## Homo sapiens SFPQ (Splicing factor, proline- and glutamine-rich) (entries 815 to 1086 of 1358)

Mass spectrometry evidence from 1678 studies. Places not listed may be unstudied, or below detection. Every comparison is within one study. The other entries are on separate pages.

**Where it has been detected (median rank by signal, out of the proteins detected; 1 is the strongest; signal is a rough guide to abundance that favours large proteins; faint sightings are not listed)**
- articular cartilage | #730 of 3800 (2 studies, 310 to 1100)
- left ventricle | #830 of 5000 (5 studies, 720 to 1000)
- endometrial stromal cells | #430 of 1300 (1 study)
- pancreatic tumor stroma | #530 of 1900 (1 study)
- macrophages | #730 of 3600 (2 studies, 690 to 770)
- primary hepatocytes | #890 of 5400 (2 studies, 860 to 920)
- maternal-fetal contact region | #420 of 1200 (1 study)
- hair shaft | #260 of 440 (2 studies, 220 to 300)
- prostate tumor orthograft (Homo sapiens with Mus musculus) | #680 of 3000 (1 study)
- muscle-tendon tissue | #690 of 3000 (1 study)
- dermis | #610 of 2300 (3 studies, 420 to 720)
- liver microtissues | #460 of 1300 (1 study)
- mitral valve | #550 of 1900 (2 studies, 420 to 680)
- interventricular septum | #950 of 5400 (1 study)
- mammary epithelial and breast cancer cell lines | #840 of 4300 (1 study)
- OSU-CLL cells | #380 of 840 (1 study)
- sputum | #620 of 2200 (2 studies, 550 to 680)
- aortic valve | #810 of 3800 (1 study)
- subcutaneous adipose tissue | #830 of 3900 (3 studies, 680 to 1400)
- gingival crevicular fluid (Homo sapiens with microbial community) | #660 of 2500 (1 study)
- coronary artery | #390 of 880 (1 study)
- gastric tumor tissue | #510 of 1500 (1 study)
- NCI-H292 cells | #610 of 2000 (1 study)
- small intestine epithelium | #400 of 890 (1 study)
- carotid artery | #630 of 2200 (1 study)
- seminal vesicle | #580 of 1800 (1 study)
- dorsolateral prefrontal cortex | #730 of 2800 (1 study)
- Hs68 cells | #460 of 1200 (1 study)
- white matter | #760 of 3100 (4 studies, 390 to 1300)
- left ventricle myocardium | #730 of 2800 (1 study)
- mammary gland | #430 of 950 (1 study)
- MCF7-TR cells | #500 of 1300 (1 study)
- appendix | #620 of 2000 (1 study)
- left atrial appendage | #650 of 2200 (1 study)
- tumor interstitial fluid | #660 of 2200 (1 study)
- placenta | #560 of 1600 (3 studies, 430 to 600)
- follicular fluid | #450 of 980 (1 study)
- anus | #750 of 2600 (1 study)
- medulla oblongata | #810 of 2900 (1 study)
- amygdala | #630 of 1700 (1 study)
- leukocytes | #460 of 880 (1 study)
- substantia nigra | #1100 of 5000 (2 studies, 880 to 1300)
- heart left ventricle | #880 of 3100 (5 studies, 500 to 1500)
- heart | #830 of 2800 (5 studies, 250 to 970)
- endometrial organoids | #520 of 1100 (1 study)
- iris | #870 of 2800 (1 study)
- HMEC-1 cells | #960 of 3300 (1 study)
- adipocytes | #1000 of 3700 (2 studies, 920 to 1200)
- outer annulus fibrosus | #670 of 1500 (1 study)
- adrenal medulla | #850 of 2400 (1 study)
- brainstem | #1100 of 4000 (1 study)
- gastric tumor stroma | #690 of 1500 (1 study)
- bronchoalveolar lavage fluid (Homo sapiens with Severe acute respiratory syndrome coronavirus 2) | #480 of 720 (1 study)
- prefrontal cortex | #730 of 1600 (3 studies, 510 to 830)
- saliva | #620 of 1200 (1 study)
- vertebral bone marrow | #500 of 760 (1 study)
- temporal cortex | #1300 of 4800 (2 studies, 820 to 1700)
- intervertebral disc (Homo sapiens with Mycobacterium tuberculosis) | #690 of 1400 (1 study)
- NUGC-4 cells | #890 of 2300 (1 study)
- intervertebral disc | #720 of 1400 (1 study)
- carotid atherosclerotic plaque | #1100 of 3000 (2 studies, 570 to 1600)
- uterosacral ligament | #570 of 870 (1 study)
- SNU-475 cells | #630 of 1000 (1 study)
- soleus muscle | #1200 of 3600 (1 study)
- HFF cells infected with parasites (Toxoplasma gondii with Homo sapiens) | #1300 of 4000 (1 study)
- MKN45 cells | #1000 of 2400 (1 study)
- 3D bone model | #1200 of 3300 (1 study)
- visceral adipose tissue | #990 of 2300 (3 studies, 620 to 1100)
- bronchoalveolar lavage fluid | #920 of 1900 (4 studies, 620 to 1200)
- urine | #1000 of 2300 (1 study)
- bile | #990 of 2000 (2 studies, 940 to 1000)
- HFE145 cells | #1100 of 2400 (1 study)
- 2-cell embryo | #1800 of 6100 (1 study)
- skeletal muscle fibers | #980 of 1800 (2 studies, 890 to 1100)
- AML blasts | #1800 of 5800 (2 studies, 88 to 3400)
- surgical drain fluid | #960 of 1700 (1 study)
- drain fluid | #920 of 1500 (1 study)
- CHP-212 cells | #1100 of 1900 (1 study)
- ocular surface | #970 of 1600 (1 study)
- dermal interstitial fluid | #880 of 1300 (1 study)
- skeletal muscle | #1300 of 2800 (10 studies, middle half 1100 to 1600)
- infrarenal aorta | #1200 of 2300 (1 study)
- germinal vesicle oocytes | #2300 of 6000 (1 study)
- amnion | #1400 of 2100 (1 study)
- tear fluid | #1700 of 3100 (4 studies, 1200 to 1800)
- BJ fibroblasts | #1500 of 2500 (1 study)
- dental plaque (microbial community with Homo sapiens) | #1500 of 2500 (1 study)
- sperm | #2400 of 5000 (3 studies, 1700 to 3300)
- low-grade serous ovarian cancer cells | #2100 of 3400 (1 study)

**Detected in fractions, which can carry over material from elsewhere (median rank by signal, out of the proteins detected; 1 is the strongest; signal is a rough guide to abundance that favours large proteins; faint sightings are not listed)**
- REH cells, nucleus | #4 of 1400 (1 study)
- Jurkat cells, nucleus | #6 of 1900 (1 study)
- HEK293 cells, nucleus | #6 of 1200 (1 study)
- HEK293 cells, nucleoplasm | #12 of 3700 (2 studies, 3 to 21)
- kidney organoids, cellular fraction | #13 of 4100 (1 study)
- HEK293T cells, FUS droplets | #11 of 2400 (1 study)
- KBM-7 cells, chromatin | #13 of 3200 (1 study)
- HAP1 cells, nucleus | #14 of 2400 (1 study)
- HEK293F cells, nucleus | #22 of 5100 (1 study)
- BEAS-2B cells, nucleus | #20 of 3600 (1 study)
- foreskin fibroblasts, nucleus | #24 of 4500 (1 study)
- retina, lysis buffer extract | #24 of 4400 (1 study)
- HEK293 cells, Sarkosyl-soluble fraction | #28 of 3300 (1 study)
- fetal cortex cerebroids, soluble ECM fraction | #30 of 2800 (1 study)
- fibroblasts, nucleus (Homo sapiens with Murine respirovirus) | #47 of 6600 (1 study)
- HD-MB03 cells, nucleus | #27 of 2200 (1 study)
- coronary artery endothelial cells, nucleus | #20 of 1200 (1 study)
- U2OS cells, nucleus | #29 of 2300 (2 studies, 20 to 38)
- fibroblasts, nucleus | #49 of 6600 (1 study)
- Huh7 cells, nucleus | #40 of 4200 (1 study)
- kidney organoids, extracellular matrix | #41 of 3500 (1 study)
- retina, RIPA buffer extract | #49 of 4600 (1 study)
- SU-DHL-5 cells, chromatin | #46 of 3400 (1 study)
- K562 cells, NP-40-soluble fraction | #60 of 5400 (1 study)
- U2OS cells, chromatin | #54 of 4400 (2 studies, 29 to 80)
- MDA-MB-231 cells, nucleus | #59 of 4600 (1 study)
- A549 cells, nucleus | #34 of 1500 (1 study)
- hippocampus, lysis buffer extract | #58 of 4300 (1 study)
- U2OS cells, microtubule-enriched residue | #51 of 2800 (1 study)
- naive pluripotent stem cells, chromatin | #76 of 5600 (1 study)
- RPE1 cells, chromatin | #70 of 4600 (1 study)
- HEK293T cells, polyG inclusions | #24 of 520 (1 study)
- engineered vascular tissue, ECM-enriched extract (guanidine) | #96 of 7800 (1 study)
- HEK293 cells, chromatin | #77 of 4500 (1 study)
- MDS-L cells, nucleus | #58 of 2400 (1 study)
- MEG-01 cells, secretome | #59 of 2300 (1 study)
- HCT116 cells, nucleus | #68 of 3100 (4 studies, 22 to 74)
- MIA PaCa-2 cells, membranes | #60 of 2300 (1 study)
- RPE1 cells, DNA-protein cross-links | #59 of 2200 (1 study)
- HL-60 cells, nucleus | #51 of 1600 (2 studies, 32 to 70)
- glioblastoma cells, mitochondria-associated membranes | #120 of 7500 (1 study)
- rhabdomyosarcoma cells, membranes | #92 of 4500 (1 study)
- breast cancer bone metastatic cells, Dact1 condensates | #46 of 1100 (1 study)
- KU812 cells, RNA-binding proteome | #54 of 1400 (1 study)
- OE21 cells, culture medium | #53 of 1200 (1 study)
- 16HBE14o- cells, microvesicles | #94 of 3800 (1 study)
- KE-37 cells, centrosomes | #84 of 3000 (1 study)
- OMM2.5 cells, extracellular vesicles | #63 of 1600 (1 study)
- SH-SY5Y cells, cell surface | #76 of 2300 (1 study)
- iPSC-derived cortical neurons, insoluble fraction | #95 of 3200 (1 study)
- 1411H cells, culture medium | #57 of 990 (1 study)
- HEK293T cells, SDS-insoluble fraction | #30 of 280 (1 study)
- colorectal cancer cell lines, culture medium | #120 of 4100 (1 study)
- HEK293F cells, sucrose cushion pellet | #84 of 2000 (1 study)
- Kelly cells, culture medium | #50 of 690 (1 study)
- pancreatic cancer stem cells, culture medium | #72 of 1400 (1 study)
- fetal cortex cerebroids, cellular CHAPS-soluble fraction | #100 of 2700 (1 study)
- HL-60 cells, SMA-resistant membranes | #72 of 1400 (1 study)
- HNSCC cell lines, culture medium | #110 of 3000 (1 study)
- stomach, ultrafiltrate below 10 kDa | #86 of 1700 (1 study)
- NCCIT cells, membranes | #130 of 3400 (1 study)
- pancreatic cancer cells, culture medium | #79 of 1300 (1 study)
- U2OS cells, SDS-insoluble fraction | #70 of 1000 (1 study)
- KG-1a cells, SMA-resistant membranes | #120 of 2700 (1 study)
- BLaER1 cells, chromatin | #160 of 4800 (1 study)
- H1299 cells, nuclear inclusions | #140 of 3300 (1 study)
- Huh7 cells, culture medium | #93 of 1400 (1 study)
- lung cancer cell lines, culture medium | #160 of 4100 (1 study)
- iPSC-derived cardiac fibroblast matrix, decellularized extracellular matrix | #200 of 5700 (1 study)
- H9 embryonic stem cells, acid extractome | #29 of 110 (1 study)
- SH-SY5Y cells, extracellular neuromelanin-like granules | #120 of 1900 (1 study)
- HepG2 cells, culture medium | #93 of 1100 (1 study)
- KM12L4a cells, culture medium | #150 of 2700 (1 study)
- PNT2 cells, membranes | #160 of 3000 (1 study)
- NB-19 cells, culture medium | #81 of 750 (1 study)
- MCF7 cells, nucleus | #95 of 980 (1 study)
- T24 cells, extracellular matrix | #92 of 880 (1 study)
- mammary epithelial cells, ribosomes | #95 of 880 (1 study)
- cerebral cortex, microvessels | #260 of 6100 (1 study)
- HEK293 cells, culture medium | #170 of 2500 (1 study)
- brain microvascular endothelial cells, culture medium | #140 of 1700 (1 study)
- cancer-associated fibroblasts, culture medium | #220 of 4100 (1 study)
- HEK293 cells, exported nanoparticle-condensate complexes | #170 of 2500 (1 study)
- fibroblasts, culture medium | #70 of 400 (1 study)
- prostate cancer cells, culture medium | #220 of 3600 (2 studies, 130 to 300)
- neuroblastoma tumoroids, culture medium | #130 of 1200 (1 study)
- HCT116 cells, membranes | #200 of 3100 (2 studies, 180 to 220)
- NCI-H358 cells in decellularized lung scaffold, extracellular matrix extract (Homo sapiens with Rattus norvegicus) | #200 of 3000 (1 study)
- kidney tubulointerstitium, extracellular matrix-enriched fraction | #140 of 1500 (1 study)
- NGP cells, plasma membrane | #280 of 5500 (1 study)
- U-87 MG cells, histones | #68 of 320 (1 study)
- HCT116 cells, cytoplasm | #230 of 3200 (1 study)
- COLO 205 cells, culture medium | #190 of 2200 (1 study)
- iPSC-derived motor neurons, synaptosomes | #230 of 3300 (1 study)
- fetal cortex cerebroids, insoluble extracellular matrix fraction | #200 of 2500 (1 study)
- breast cancer cell lines, culture medium | #160 of 1500 (1 study)
- SK-BR-3 cells, membranes | #210 of 2500 (1 study)
- tumoroids, culture medium | #120 of 760 (1 study)
- pancreatic cancer cell lines, nucleus | #230 of 2800 (1 study)
- LN-308 cells, culture medium | #140 of 1100 (1 study)
- HEK293 cells, soluble fraction | #290 of 4300 (1 study)
- L363 cells, cell surface | #240 of 3000 (1 study)
- LoVo cells, culture medium | #200 of 2100 (1 study)
- MIA PaCa-2 cells, culture medium | #230 of 2500 (3 studies, 170 to 290)
- HCT116 cells, nucleoli | #140 of 970 (1 study)
- Jurkat cells, extracellular vesicles | #290 of 4100 (2 studies, 180 to 410)
- NCI-H2081 cells, culture medium | #180 of 1400 (1 study)
- 16HBE14o- cells, microvesicles (Homo sapiens with Mycobacteroides abscessus) | #310 of 4500 (1 study)
- H1703 cells, culture medium | #160 of 1100 (1 study)
- K562 cells, lysosomes | #290 of 3700 (1 study)
- H522 cells, culture medium | #170 of 1300 (1 study)
- pancreatic cancer cell lines, cell surface | #290 of 3600 (1 study)
- placenta, extracellular matrix | #160 of 1100 (1 study)
- BxPC-3 cells, culture medium | #250 of 2600 (1 study)
- K562 cells, SMA-resistant membranes | #130 of 710 (1 study)
- skin, soluble ECM extract | #130 of 700 (1 study)
- activated naive B cells, membranes | #84 of 290 (1 study)
- engineered vascular tissue, soluble extract | #450 of 8100 (1 study)
- HCC4018 cells, culture medium | #190 of 1500 (1 study)
- HS-5 cells, culture medium | #220 of 1900 (1 study)
- ASC52telo cells, extracellular vesicles | #310 of 3700 (1 study)
- HIPEC cells, extracellular vesicles (Homo sapiens with Human betaherpesvirus 5) | #240 of 2300 (1 study)
- SUIT-2 cells, culture medium | #220 of 1900 (1 study)
- NCI-H358 tumoroids, extracellular matrix extract | #260 of 2500 (1 study)
- MCF-7 cells, extracellular vesicles | #240 of 2100 (3 studies, 120 to 390)
- brain microvessels, microvessels | #210 of 1600 (1 study)
- IMR-90 cells, insoluble fraction | #460 of 7300 (1 study)
- LS1034 cells, culture medium | #410 of 5700 (1 study)
- keratinocytes, integrin adhesion complexes | #210 of 1500 (1 study)
- pancreatic cancer cell lines, culture medium | #300 of 2900 (2 studies, 130 to 470)
- kidney tubulointerstitium, cellular fraction | #250 of 2000 (1 study)
- LoVo cells, extracellular vesicles | #240 of 2000 (1 study)
- LNCaP cells, extracellular vesicles | #340 of 3800 (1 study)
- SW480 cells, extracellular vesicles | #250 of 2000 (1 study)
- liver, mitochondria | #120 of 480 (1 study)
- HEK293F cells, microsomes | #330 of 3500 (1 study)
- NALM-6 cells, SMA-resistant membranes | #140 of 580 (1 study)
- bone marrow mesenchymal stromal cells, culture medium | #260 of 1900 (1 study)
- virions (Zaire ebolavirus with Homo sapiens) | #340 of 3300 (1 study)
- HT-29 cells, culture medium | #280 of 2200 (1 study)
- HCT116 cells, culture medium | #290 of 2400 (2 studies, 280 to 300)
- MDA-MB-468 cells, culture medium | #300 of 2400 (1 study)
- adipocytes, mitochondria | #270 of 2000 (1 study)
- MDA-MB-231 cells, culture medium | #320 of 2800 (2 studies, 310 to 340)
- JEG-3 cells, extracellular vesicles (Homo sapiens with Zika virus) | #250 of 1600 (1 study)
- MDA-MB-231 cells, extracellular vesicles | #280 of 2000 (1 study)
- pancreatic ductal adenocarcinoma cells, secretome | #340 of 3100 (1 study)
- A549 cells, culture medium | #330 of 2900 (2 studies, 160 to 490)
- H2228 cells, culture medium | #230 of 1300 (1 study)
- HT-29 cells, extracellular vesicles | #300 of 2300 (1 study)
- ARH-77 cells, cell surface | #310 of 2500 (1 study)
- NLF cells, plasma membrane | #420 of 4300 (1 study)
- HEK293F cells, cytoplasm | #480 of 5700 (1 study)
- RS4;11 cells, cell surface | #330 of 2600 (1 study)
- colorectal cancer organoids, culture medium | #400 of 3700 (1 study)
- U937 cells, culture medium | #300 of 2100 (1 study)
- SW480 cells, culture medium | #410 of 3700 (2 studies, 230 to 580)
- IMR-90 cells, soluble fraction | #560 of 7100 (1 study)
- C-33 A cells, cytoplasm | #320 of 2300 (1 study)
- Expi293F cells, extracellular vesicles | #360 of 2900 (1 study)
- brain microvascular endothelial cells, extracellular vesicles | #320 of 2200 (2 studies, 250 to 390)
- SW1573 cells, culture medium | #210 of 970 (1 study)
- HEK293 cells, polysome fractions 11-20 | #330 of 2300 (1 study)
- fibroblasts, organelles | #570 of 6700 (1 study)
- WI-26 fibroblasts, culture medium | #310 of 2000 (1 study)
- Caco-2 cells, culture medium | #320 of 2100 (2 studies, 300 to 340)
- frontal cortex, sarkosyl-insoluble fraction | #320 of 2100 (1 study)
- SH-SY5Y cells, plasma membrane | #480 of 4600 (1 study)
- PANC-1 cells, culture medium | #330 of 2200 (2 studies, 250 to 410)
- circulating angiogenic cells, culture medium | #240 of 1100 (1 study)
- myeloma plasma cells, cell surface | #330 of 2000 (1 study)
- PC-3 cells, extracellular vesicles | #440 of 3600 (1 study)
- K562 cells, lysosomal insoluble fraction | #440 of 3600 (1 study)
- COLO 205 cells, extracellular vesicles | #340 of 2100 (1 study)
- liver, low-speed pellet | #440 of 3600 (1 study)
- EBV B lymphoblastoid cells, cell surface | #390 of 2700 (1 study)
- MOLM-13 cells, mitochondria | #340 of 2100 (1 study)
- JEG-3 cells, extracellular vesicles | #300 of 1600 (1 study)
- trophectoderm stem cells, cell surface | #240 of 1000 (1 study)
- RKO cells, culture medium | #360 of 2200 (1 study)
- HCT116 cells, mitochondria | #400 of 2700 (1 study)
- REH cells, cell surface | #370 of 2300 (1 study)
- HEK293 cells, extracellular vesicles | #220 of 770 (1 study)